## Schizosaccharomyces pombe slm1, Cytoskeletal signaling protein slm1

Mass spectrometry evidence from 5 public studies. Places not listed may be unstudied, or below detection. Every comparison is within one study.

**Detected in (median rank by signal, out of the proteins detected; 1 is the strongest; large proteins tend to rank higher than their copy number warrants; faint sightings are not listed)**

  cultured cells [#1000 of 2400 (3 studies, 770 to 1100)]

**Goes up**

  phosphate-free medium for 4 h vs before starvation — Schizosaccharomyces pombe whole-cell lysates — 1.4×
  phosphate-free medium for 8 h vs before starvation — Schizosaccharomyces pombe whole-cell lysates — 1.7×
  phosphate-free medium for 12 h vs before starvation — Schizosaccharomyces pombe whole-cell lysates — 1.8×
  phosphate-free medium for 24 h vs before starvation — Schizosaccharomyces pombe whole-cell lysates — 1.9×
  phosphate starvation for 12 h vs phosphate-replete medium — culture medium of Schizosaccharomyces pombe cells grown in defined synthetic medium for 12 h — 1.9× (n=3)